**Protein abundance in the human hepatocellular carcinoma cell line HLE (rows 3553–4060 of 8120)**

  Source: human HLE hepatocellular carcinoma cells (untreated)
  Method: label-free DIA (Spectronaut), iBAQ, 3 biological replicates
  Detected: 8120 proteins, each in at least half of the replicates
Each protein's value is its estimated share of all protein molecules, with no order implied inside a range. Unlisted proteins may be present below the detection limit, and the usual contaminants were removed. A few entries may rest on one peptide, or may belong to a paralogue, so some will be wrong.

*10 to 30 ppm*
  ABCB7 Iron-sulfur clusters transporter ABCB7, mitochondrial
  ABHD16A Phosphatidylserine lipase ABHD16A
  ABR Active breakpoint cluster region-related protein
  ACAD8 Isobutyryl-CoA dehydrogenase, mitochondrial
  ADH6 Alcohol dehydrogenase 6
  ADO 2-aminoethanethiol dioxygenase
  AHCTF1 Protein ELYS
  AK4 Adenylate kinase 4, mitochondrial
  AKAP17A A-kinase anchor protein 17A
  AKAP8 A-kinase anchor protein 8
  AKR7A3 Aldo-keto reductase family 7 member A3
  ALDH1B1 Aldehyde dehydrogenase X, mitochondrial
  ALKBH8 tRNA (carboxymethyluridine(34)-5-O)-methyltransferase ALKBH8
  ANKFY1 Rabankyrin-5
  ANKMY2 Ankyrin repeat and MYND domain-containing protein 2
  ANXA13 Annexin A13
  APLP2 Amyloid beta precursor like protein 2
  APP Amyloid-beta precursor protein
  AQR RNA helicase aquarius
  ARHGAP12 Rho GTPase-activating protein 12
  ARL4C ADP-ribosylation factor-like protein 4C
  ARSL Arylsulfatase L
  ASCC1 Activating signal cointegrator 1 complex subunit 1
  ASCC2 Activating signal cointegrator 1 complex subunit 2
  ASDURF ASNSD1 upstream open reading frame protein
  ASH2L Set1/Ash2 histone methyltransferase complex subunit ASH2
  ATE1 Arginyl-tRNA--protein transferase 1
  ATXN7L3B Ataxin-7-like protein 3B
  BAD Bcl2-associated agonist of cell death
  BCAP29 B-cell receptor-associated protein 29
  BCKDK Branched-chain alpha-ketoacid dehydrogenase kinase
  BET1 BET1 homolog
  BICD2 Protein bicaudal D homolog 2
  BID BH3-interacting domain death agonist
  BOD1 Biorientation of chromosomes in cell division protein 1
  BRAT1 Integrator complex assembly factor BRAT1
  BRI3BP BRI3-binding protein
  C19orf53 Leydig cell tumor 10 kDa protein homolog
  C1orf198 Uncharacterized protein C1orf198
  CARD19 Caspase recruitment domain-containing protein 19
  CBR4 3-oxoacyl-[acyl-carrier-protein] reductase
  CCDC51 Mitochondrial potassium channel
  CCDC93 Coiled-coil domain-containing protein 93
  CCDC97 Coiled-coil domain-containing protein 97
  CDC16 Cell division cycle protein 16 homolog
  CDH2 Cadherin-2
  CDK5RAP1 Mitochondrial tRNA methylthiotransferase CDK5RAP1
  CDKN2AIPNL CDKN2AIP N-terminal-like protein
  CDS2 Phosphatidate cytidylyltransferase 2
  CEBPB CCAAT/enhancer-binding protein beta
  CENATAC Centrosomal AT-AC splicing factor
  CENPH Centromere protein H
  CEP43 Centrosomal protein 43
  CHAF1B Chromatin assembly factor 1 subunit B
  CHCHD6 MICOS complex subunit MIC25
  CHEK2 Serine/threonine-protein kinase Chk2
  CHID1 Chitinase domain-containing protein 1
  CLIP2 CAP-Gly domain-containing linker protein 2
  CLK1 Dual specificity protein kinase CLK1
  CNN1 Calponin-1
  COMMD10 COMM domain-containing protein 10
  COMMD8 COMM domain-containing protein 8
  CPNE2 Copine-2
  CRYM Ketimine reductase mu-crystallin
  CXorf38 Uncharacterized protein CXorf38
  CXXC5 CXXC-type zinc finger protein 5
  CYRIA CYFIP-related Rac1 interactor A
  DCAF6 DDB1- and CUL4-associated factor 6
  DENND10 DENN domain-containing protein 10
  DERL2 Derlin-2
  DHRS1 Dehydrogenase/reductase SDR family member 1
  DHRS7B Dehydrogenase/reductase SDR family member 7B
  DHX38 Pre-mRNA-splicing factor ATP-dependent RNA helicase PRP16
  DIS3L2 DIS3-like exonuclease 2
  DMAP1 DNA methyltransferase 1-associated protein 1
  DNAJB4 DnaJ homolog subfamily B member 4
  DNAJC1 DnaJ homolog subfamily C member 1
  DNAJC13 DnaJ homolog subfamily C member 13
  DNASE2 Deoxyribonuclease-2-alpha
  DOCK10 Dedicator of cytokinesis protein 10
  DPH6 Diphthine--ammonia ligase
  DPP9 Dipeptidyl peptidase 9
  DSN1 Kinetochore-associated protein DSN1 homolog
  DUS3L tRNA-dihydrouridine(47) synthase [NAD(P)(+)]-like
  DUSP23 Dual specificity protein phosphatase 23
  DYNLT1 Dynein light chain Tctex-type 1
  ECSIT Evolutionarily conserved signaling intermediate in Toll pathway, mitochondrial
  EHBP1L1 EH domain-binding protein 1-like protein 1
  ELMO2 Engulfment and cell motility protein 2
  ELOVL7 Very long chain fatty acid elongase 7
  ELP2 Elongator complex protein 2
  EOGT EGF domain-specific O-linked N-acetylglucosamine transferase
  EPM2AIP1 EPM2A-interacting protein 1
  ERF ETS domain-containing transcription factor ERF
  EXOC2 Exocyst complex component 2
  EXOC5 Exocyst complex component 5
  FAR1 Fatty acyl-CoA reductase 1
  FCF1 rRNA-processing protein FCF1 homolog
  FMC1 Protein FMC1 homolog
  FMR1 Fragile X messenger ribonucleoprotein 1
  FUNDC2 FUN14 domain-containing protein 2
  GALNT1 Polypeptide N-acetylgalactosaminyltransferase 1
  GATAD2A Transcriptional repressor p66-alpha
  GATB Glutamyl-tRNA(Gln) amidotransferase subunit B, mitochondrial
  GBP1 Guanylate-binding protein 1
  GEM GTP-binding protein GEM
  GGH Gamma-glutamyl hydrolase
  GLB1 Beta-galactosidase
  GLG1 Golgi apparatus protein 1
  GLIPR1 Glioma pathogenesis-related protein 1
  GLRX2 Glutaredoxin-2, mitochondrial
  GLTP Glycolipid transfer protein
  GNAQ Guanine nucleotide-binding protein G(q) subunit alpha
  GNB4 Guanine nucleotide-binding protein subunit beta-4
  GOSR1 Golgi SNAP receptor complex member 1
  GPN3 GPN-loop GTPase 3
  GTF2A2 Transcription initiation factor IIA subunit 2
  GTF3C1 General transcription factor 3C polypeptide 1
  GTF3C2 General transcription factor 3C polypeptide 2
  HDHD2 Haloacid dehalogenase-like hydrolase domain-containing protein 2
  HECTD3 E3 ubiquitin-protein ligase HECTD3
  HLTF Helicase-like transcription factor
  HMGN2 Non-histone chromosomal protein HMG-17
  HNF1B Hepatocyte nuclear factor 1-beta
  HTATIP2 Protein HTATIP2
  HTRA2 Serine protease HTRA2, mitochondrial
  HYI Putative hydroxypyruvate isomerase
  ICMT Protein-S-isoprenylcysteine O-methyltransferase
  IDH3G Isocitrate dehydrogenase [NAD] subunit gamma, mitochondrial
  IFI16 Gamma-interferon-inducible protein 16
  IFT81 Intraflagellar transport protein 81 homolog
  IGF2R Cation-independent mannose-6-phosphate receptor
  INF2 Inverted formin-2
  INPPL1 Phosphatidylinositol 3,4,5-trisphosphate 5-phosphatase 2
  INTS13 Integrator complex subunit 13
  IRAK1 Interleukin-1 receptor-associated kinase 1
  ITCH E3 ubiquitin-protein ligase Itchy homolog
  ITGA6 Integrin alpha-6
  ITSN2 Intersectin-2
  JAGN1 Protein jagunal homolog 1
  KCTD5 BTB/POZ domain-containing protein KCTD5
  KIF23 Kinesin-like protein KIF23
  KIRREL1 Kin of IRRE-like protein 1
  KPNA5 Importin subunit alpha-6
  KYAT3 Kynurenine--oxoglutarate transaminase 3
  LARS2 Leucine--tRNA ligase, mitochondrial
  LCLAT1 Lysocardiolipin acyltransferase 1
  LEMD3 Inner nuclear membrane protein Man1
  LIN28A Protein lin-28 homolog A
  LMF2 Lipase maturation factor 2
  LRBA Lipopolysaccharide-responsive and beige-like anchor protein
  LSG1 Large subunit GTPase 1 homolog
  LYSMD2 LysM and putative peptidoglycan-binding domain-containing protein 2
  MAD1L1 Mitotic spindle assembly checkpoint protein MAD1
  MAEA E3 ubiquitin-protein transferase MAEA
  MALT1 Mucosa-associated lymphoid tissue lymphoma translocation protein 1
  MAP7D3 MAP7 domain-containing protein 3
  MCU Calcium uniporter protein, mitochondrial
  MED17 Mediator of RNA polymerase II transcription subunit 17
  METTL26 Methyltransferase-like 26
  MGAT2 Alpha-1,6-mannosyl-glycoprotein 2-beta-N-acetylglucosaminyltransferase
  MICAL3 [F-actin]-monooxygenase MICAL3
  MIOS GATOR2 complex protein MIOS
  MMTAG2 Multiple myeloma tumor-associated protein 2
  MOCS3 Adenylyltransferase and sulfurtransferase MOCS3
  MPC2 Mitochondrial pyruvate carrier 2
  MPHOSPH8 M-phase phosphoprotein 8
  MRPL30 Large ribosomal subunit protein uL30m
  MRPL35 Large ribosomal subunit protein bL35m
  MRPS12 Small ribosomal subunit protein uS12m
  MSMO1 Methylsterol monooxygenase 1
  MSRB3 Methionine-R-sulfoxide reductase B3
  MT-ATP6 ATP synthase F(0) complex subunit a
  MTA3 Metastasis-associated protein MTA3
  MTCL2 Microtubule cross-linking factor 2
  MTMR1 Phosphatidylinositol-3-phosphate phosphatase MTMR1
  MTMR6 Phosphatidylinositol-3,5-bisphosphate 3-phosphatase MTMR6
  MYD88 Myeloid differentiation primary response protein MyD88
  MYO18A Unconventional myosin-XVIIIa
  NAA30 N-alpha-acetyltransferase 30
  NARS2 Asparaginyl-tRNA synthetase
  NCS1 Neuronal calcium sensor 1
  NDUFA7 NADH dehydrogenase [ubiquinone] 1 alpha subcomplex subunit 7
  NGLY1 Peptide-N(4)-(N-acetyl-beta-glucosaminyl)asparagine amidase
  NIPSNAP3A Protein NipSnap homolog 3A
  NNT NAD(P) transhydrogenase, mitochondrial
  NOA1 Nitric oxide-associated protein 1
  NOP9 Nucleolar protein 9
  NUDT9 ADP-ribose pyrophosphatase, mitochondrial
  NUF2 Kinetochore protein Nuf2
  NUP160 Nuclear pore complex protein Nup160
  NUSAP1 Nucleolar and spindle-associated protein 1
  OPA3 Optic atrophy 3 protein
  OPTN Optineurin
  ORC2 Origin recognition complex subunit 2
  OTUD4 OTU domain-containing protein 4
  OTUD6B Deubiquitinase OTUD6B
  PAXX Protein PAXX
  PDCL Phosducin-like protein
  PDK3 [Pyruvate dehydrogenase (acetyl-transferring)] kinase isozyme 3, mitochondrial
  PDP1 [Pyruvate dehydrogenase [acetyl-transferring]]-phosphatase 1, mitochondrial
  PDXP Chronophin
  PHACTR4 Phosphatase and actin regulator 4
  PHF23 PHD finger protein 23
  PKN1 Serine/threonine-protein kinase N1
  PLAAT3 Phospholipase A and acyltransferase 3
  PLSCR3 Phospholipid scramblase 3
  PNMA2 Paraneoplastic antigen Ma2
  PNPLA6 Patatin-like phospholipase domain-containing protein 6
  POLR2J DNA-directed RNA polymerase II subunit RPB11-a
  POLR3K DNA-directed RNA polymerase III subunit RPC10
  POU6F1 POU domain, class 6, transcription factor 1
  PPA2 Inorganic pyrophosphatase 2, mitochondrial
  PPFIA1 Liprin-alpha-1
  PPFIBP1 Liprin-beta-1
  PPIG Peptidyl-prolyl cis-trans isomerase G
  PPIP5K2 Inositol hexakisphosphate and diphosphoinositol-pentakisphosphate kinase 2
  PPP1R10 Serine/threonine-protein phosphatase 1 regulatory subunit 10
  PPP2CA Serine/threonine-protein phosphatase 2A catalytic subunit alpha isoform
  PRC1 Protein regulator of cytokinesis 1
  PRKAA2 5'-AMP-activated protein kinase catalytic subunit alpha-2
  PRPF38B Pre-mRNA-splicing factor 38B
  PRXL2A Peroxiredoxin-like 2A
  PTGR2 Prostaglandin reductase 2
  PTPN14 Tyrosine-protein phosphatase non-receptor type 14
  QTRT2 Queuine tRNA-ribosyltransferase accessory subunit 2
  RAB41 Ras-related protein Rab-41
  RABL6 Rab-like protein 6
  RAP2B Ras-related protein Rap-2b
  RBM15 RNA-binding protein 15
  RBM19 Probable RNA-binding protein 19
  RBM5 RNA-binding protein 5
  REEP3 Receptor expression-enhancing protein 3
  REPS1 RalBP1-associated Eps domain-containing protein 1
  REXO4 RNA exonuclease 4
  RFK Riboflavin kinase
  RFTN1 Raftlin
  RIOK1 Serine/threonine-protein kinase RIO1
  RLIG1 RNA ligase 1
  RNF25 E3 ubiquitin-protein ligase RNF25
  RPAIN RPA-interacting protein
  RPL22L1 Ribosomal protein eL22-like
  RPRD2 Regulation of nuclear pre-mRNA domain-containing protein 2
  RPS6KA4 Ribosomal protein S6 kinase alpha-4
  RPS6KA5 Ribosomal protein S6 kinase alpha-5
  RTL8A Retrotransposon Gag-like protein 8A
  S100A4 Protein S100-A4
  SAAL1 Protein SAAL1
  SCAF8 SR-related and CTD-associated factor 8
  SCYL2 SCY1-like protein 2
  SDF2 Stromal cell-derived factor 2
  SEC24D Protein transport protein Sec24D
  SETD3 Actin-histidine N-methyltransferase
  SGTB Small glutamine-rich tetratricopeptide repeat-containing protein beta
  SHARPIN Sharpin
  SIGMAR1 Sigma non-opioid intracellular receptor 1
  SIN3A Paired amphipathic helix protein Sin3a
  SLC12A2 Solute carrier family 12 member 2
  SLC25A20 Mitochondrial carnitine/acylcarnitine carrier protein
  SLC27A4 Long-chain fatty acid transport protein 4
  SLC30A7 Zinc transporter 7
  SLC39A7 Zinc transporter SLC39A7
  SMARCD2 SWI/SNF-related matrix-associated actin-dependent regulator of chromatin subfamily D member 2
  SMIM12 Small integral membrane protein 12
  SMIM28 Small integral membrane protein 28
  SP100 Nuclear autoantigen Sp-100
  SPECC1 Cytospin-B
  SPECC1L Cytospin-A
  SPIN1 Spindlin-1
  SPNS1 Protein spinster homolog 1
  SRI Sorcin
  SRPK2 SRSF protein kinase 2
  STAT6 Signal transducer and activator of transcription 6
  STK17A Serine/threonine-protein kinase 17A
  STK38 Serine/threonine-protein kinase 38
  STRBP Spermatid perinuclear RNA-binding protein
  STX10 Syntaxin-10
  STX18 Syntaxin-18
  SUGP1 SURP and G-patch domain-containing protein 1
  SUZ12 Polycomb protein SUZ12
  TAF15 TATA-binding protein-associated factor 2N
  TAF7 Transcription initiation factor TFIID subunit 7
  TAOK1 Serine/threonine-protein kinase TAO1
  TBC1D13 TBC1 domain family member 13
  TBC1D5 TBC1 domain family member 5
  TDP2 Tyrosyl-DNA phosphodiesterase 2
  TFIP11 Tuftelin-interacting protein 11
  THG1L Probable tRNA(His) guanylyltransferase
  THTPA Thiamine-triphosphatase
  TIMM22 Mitochondrial import inner membrane translocase subunit Tim22
  TIMP1 Metalloproteinase inhibitor 1
  TJAP1 Tight junction-associated protein 1
  TMEM192 Transmembrane protein 192
  TMEM223 Transmembrane protein 223
  TMEM65 Transmembrane protein 65
  TMEM70 Transmembrane protein 70, mitochondrial
  TMF1 TATA element modulatory factor
  TMTC3 Protein O-mannosyl-transferase TMTC3
  TMUB1 Transmembrane and ubiquitin-like domain-containing protein 1
  TNFRSF12A Tumor necrosis factor receptor superfamily member 12A
  TOE1 Target of EGR1 protein 1
  TOP2B DNA topoisomerase 2-beta
  TP53 Cellular tumor antigen p53
  TRADD Tumor necrosis factor receptor type 1-associated DEATH domain protein
  TRIM56 E3 ubiquitin-protein ligase TRIM56
  TRIP4 Activating signal cointegrator 1
  TSPYL1 Testis-specific Y-encoded-like protein 1
  TST Thiosulfate sulfurtransferase
  TTC4 Tetratricopeptide repeat protein 4
  TWSG1 Twisted gastrulation protein homolog 1
  UBA5 Ubiquitin-like modifier-activating enzyme 5
  UBE2Q1 Ubiquitin-conjugating enzyme E2 Q1
  UBTD1 Ubiquitin domain-containing protein 1
  UBXN6 UBX domain-containing protein 6
  UPRT Uracil phosphoribosyltransferase homolog
  UQCC3 Ubiquinol-cytochrome-c reductase complex assembly factor 3
  URI1 Unconventional prefoldin RPB5 interactor 1
  USP16 Ubiquitin carboxyl-terminal hydrolase 16
  UTP20 Small subunit processome component 20 homolog
  UXT Protein UXT
  VMA22 Vacuolar ATPase assembly protein VMA22
  VPS16 Vacuolar protein sorting-associated protein 16 homolog
  VPS51 Vacuolar protein sorting-associated protein 51 homolog
  WARS2 Tryptophan--tRNA ligase, mitochondrial
  WASHC2A WASH complex subunit 2A
  WDHD1 WD repeat and HMG-box DNA-binding protein 1
  WDR13 WD repeat-containing protein 13
  WDR33 pre-mRNA 3' end processing protein WDR33
  WDR4 tRNA (guanine-N(7)-)-methyltransferase non-catalytic subunit WDR4
  WDR73 Integrator complex assembly factor WDR73
  WNT5B Protein Wnt-5b
  WRNIP1 ATPase WRNIP1
  XPA DNA repair protein complementing XP-A cells
  YIPF4 Protein YIPF4
  YTHDC1 YTH domain-containing protein 1
  YTHDF1 YTH domain-containing family protein 1
  ZCCHC3 Zinc finger CCHC domain-containing protein 3
  ZFYVE16 Zinc finger FYVE domain-containing protein 16
  ZGPAT Zinc finger CCCH-type with G patch domain-containing protein
  ZNF330 Zinc finger protein 330
  ZNF346 Zinc finger protein 346
  ZNF598 E3 ubiquitin-protein ligase ZNF598
  ZNF692 Zinc finger protein 692
  ZNF830 Zinc finger protein 830

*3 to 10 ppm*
  ACSS2 Acetyl-coenzyme A synthetase, cytoplasmic
  ADD3 Gamma-adducin
  ADGRL2 Adhesion G protein-coupled receptor L2
  ADPGK ADP-dependent glucokinase
  ALG12 Dol-P-Man:Man(7)GlcNAc(2)-PP-Dol alpha-1,6-mannosyltransferase
  ANAPC16 Anaphase-promoting complex subunit 16
  ANKRD28 Serine/threonine-protein phosphatase 6 regulatory ankyrin repeat subunit A
  APOBEC3F DNA dC->dU-editing enzyme APOBEC-3F
  ARHGEF18 Rho guanine nucleotide exchange factor 18
  ARHGEF28 Rho guanine nucleotide exchange factor 28
  ARLN Sarcoplasmic/endoplasmic reticulum calcium ATPase regulator ARLN
  ASMTL Probable bifunctional dTTP/UTP pyrophosphatase/methyltransferase protein
  ATF1 Cyclic AMP-dependent transcription factor ATF-1
  ATG4B Cysteine protease ATG4B
  B3GAT3 Galactosylgalactosylxylosylprotein 3-beta-glucuronosyltransferase 3
  B4GAT1 Beta-1,4-glucuronyltransferase 1
  BCL2L13 Bcl-2-like protein 13
  BIN1 Myc box-dependent-interacting protein 1
  BRMS1 Breast cancer metastasis-suppressor 1
  C15orf40 UPF0235 protein C15orf40
  C19orf25 UPF0449 protein C19orf25
  C4orf36 Uncharacterized protein C4orf36
  C6orf120 UPF0669 protein C6orf120
  CADM1 Cell adhesion molecule 1
  CDC23 Cell division cycle protein 23 homolog
  CIT Citron Rho-interacting kinase
  CLASP1 CLIP-associating protein 1
  CLPTM1L Lipid scramblase CLPTM1L
  CNOT7 CCR4-NOT transcription complex subunit 7
  COQ8B Atypical kinase COQ8B, mitochondrial
  CRELD1 Protein disulfide isomerase CRELD1
  CYSTM1 Cysteine-rich and transmembrane domain-containing protein 1
  CYTH3 Cytohesin-3
  DCAF7 DDB1- and CUL4-associated factor 7
  DDX28 Probable ATP-dependent RNA helicase DDX28
  DHX57 Putative ATP-dependent RNA helicase DHX57
  DIDO1 Death-inducer obliterator 1
  DNAJB2 DnaJ homolog subfamily B member 2
  DNAJC17 DnaJ homolog subfamily C member 17
  DOCK9 Dedicator of cytokinesis protein 9
  ECD Protein ecdysoneless homolog
  ENG Endoglin
  ERCC1 DNA excision repair protein ERCC-1
  ERGIC2 Endoplasmic reticulum-Golgi intermediate compartment protein 2
  F8A1 40-kDa huntingtin-associated protein
  FAM83D Protein FAM83D
  FAM91A1 Protein FAM91A1
  FBXO3 F-box only protein 3
  FDX1 Adrenodoxin, mitochondrial
  FIBP Acidic fibroblast growth factor intracellular-binding protein
  FKBP15 FK506-binding protein 15
  FMNL2 Formin-like protein 2
  FTCD Formimidoyltransferase-cyclodeaminase
  FTSJ1 tRNA (cytidine(32)/guanosine(34)-2'-O)-methyltransferase
  GCLC Glutamate--cysteine ligase catalytic subunit
  GLRX Glutaredoxin-1
  GNPAT Dihydroxyacetone phosphate acyltransferase
  GOLGB1 Golgin subfamily B member 1
  GPD1L Glycerol-3-phosphate dehydrogenase 1-like protein
  GRN Progranulin
  GTF2E2 Transcription initiation factor IIE subunit beta
  GTF3C4 General transcription factor 3C polypeptide 4
  GTPBP1 GTP-binding protein 1
  GTPBP10 GTP-binding protein 10
  HOMER3 Homer protein homolog 3
  HPS5 BLOC-2 complex member HPS5
  IFT22 Intraflagellar transport protein 22 homolog
  IFT74 Intraflagellar transport protein 74 homolog
  IGFBP4 Insulin-like growth factor-binding protein 4
  IL6ST Interleukin-6 receptor subunit beta
  INCENP Inner centromere protein
  IRF2BP1 Interferon regulatory factor 2-binding protein 1
  JAM3 Junctional adhesion molecule C
  KBTBD12 Kelch repeat and BTB domain-containing protein 12
  KIF3B Kinesin-like protein KIF3B
  KSR1 Kinase suppressor of Ras 1
  MAP4K4 Mitogen-activated protein kinase kinase kinase kinase 4
  METTL13 eEF1A lysine and N-terminal methyltransferase
  MLH1 DNA mismatch repair protein Mlh1
  MNAT1 CDK-activating kinase assembly factor MAT1
  MON2 Protein MON2 homolog
  MRM1 rRNA methyltransferase 1, mitochondrial
  MRTFB Myocardin-related transcription factor B
  MT-ND1 NADH-ubiquinone oxidoreductase chain 1
  MTFR1L Mitochondrial fission regulator 1-like
  MTOR Serine/threonine-protein kinase mTOR
  MTPAP Poly(A) RNA polymerase, mitochondrial
  NMNAT1 Nicotinamide/nicotinic acid mononucleotide adenylyltransferase 1
  NSD2 Histone-lysine N-methyltransferase NSD2
  NSL1 Kinetochore-associated protein NSL1 homolog
  NUDT19 Acyl-coenzyme A diphosphatase NUDT19
  ORC6 Origin recognition complex subunit 6
  PANK4 4'-phosphopantetheine phosphatase
  PARP2 Poly [ADP-ribose] polymerase 2
  PCBP3 Poly(rC)-binding protein 3
  PDS5B Sister chromatid cohesion protein PDS5 homolog B
  PEX11B Peroxisomal membrane protein 11B
  PHC2 Polyhomeotic-like protein 2
  PIP5K1A Phosphatidylinositol 4-phosphate 5-kinase type-1 alpha
  PLBD2 Putative phospholipase B-like 2
  PLEKHA2 Pleckstrin homology domain-containing family A member 2
  PLXNB2 Plexin-B2
  POLE4 DNA polymerase epsilon subunit 4
  POLR2D DNA-directed RNA polymerase II subunit RPB4
  POTEJ POTE ankyrin domain family member J
  PPP1R9B Neurabin-2
  PPP6R1 Serine/threonine-protein phosphatase 6 regulatory subunit 1
  PRCC Proline-rich protein PRCC
  PREPL Prolyl endopeptidase-like
  PRNP Major prion protein
  PTPN12 Tyrosine-protein phosphatase non-receptor type 12
  RAB6C Ras-related protein Rab-6C
  RABGAP1 Rab GTPase-activating protein 1
  RAF1 RAF proto-oncogene serine/threonine-protein kinase
  RBPJ Recombining binding protein suppressor of hairless
  RCCD1 RCC1 domain-containing protein 1
  RCOR1 REST corepressor 1
  RDH13 Retinol dehydrogenase 13
  RDH14 Retinol dehydrogenase 14
  RIMOC1 RAB7A-interacting MON1-CCZ1 complex subunit 1
  RPP40 Ribonuclease P protein subunit p40
  RUSF1 RUS family member 1
  RWDD1 RWD domain-containing protein 1
  SDAD1 Protein SDA1 homolog
  SELENOS Selenoprotein S
  SELP P-selectin
  SERPINB1 Leukocyte elastase inhibitor
  SFSWAP Splicing factor, suppressor of white-apricot homolog
  SKA3 Spindle and kinetochore-associated protein 3
  SLC4A7 Sodium bicarbonate cotransporter 3
  SLC7A1 High affinity cationic amino acid transporter 1
  SMPD4 Sphingomyelin phosphodiesterase 4
  STEAP3 Metalloreductase STEAP3
  STK10 Serine/threonine-protein kinase 10
  STK3 Serine/threonine-protein kinase 3
  STXBP4 Syntaxin-binding protein 4
  SYNJ2 Synaptojanin-2
  TAGLN3 Transgelin-3
  TBC1D17 TBC1 domain family member 17
  TCAF1 TRPM8 channel-associated factor 1
  TERF2IP Telomeric repeat-binding factor 2-interacting protein 1
  TFPI Tissue factor pathway inhibitor
  TMEM209 Transmembrane protein 209
  TNPO3 Transportin-3
  TP53BP2 Apoptosis-stimulating of p53 protein 2
  TRIM32 E3 ubiquitin-protein ligase TRIM32
  TRIM5 Tripartite motif-containing protein 5
  TRMT1L tRNA (guanine(27)-N(2))-dimethyltransferase
  TSPAN3 Tetraspanin-3
  TSR2 Pre-rRNA-processing protein TSR2 homolog
  UACA Uveal autoantigen with coiled-coil domains and ankyrin repeats
  UBQLN4 Ubiquilin-4
  UBR5 E3 ubiquitin-protein ligase UBR5
  USP24 Ubiquitin carboxyl-terminal hydrolase 24
  VPS33B Vacuolar protein sorting-associated protein 33B
  VPS37C Vacuolar protein sorting-associated protein 37C
  WASF1 Actin-binding protein WASF1
  WASHC5 WASH complex subunit 5
  WBP4 WW domain-binding protein 4
  WTAP Pre-mRNA-splicing regulator WTAP
  ZC2HC1A Zinc finger C2HC domain-containing protein 1A
  ZC3HC1 Zinc finger C3HC-type protein 1
  ZFAND6 AN1-type zinc finger protein 6
  ZNF512 Zinc finger protein 512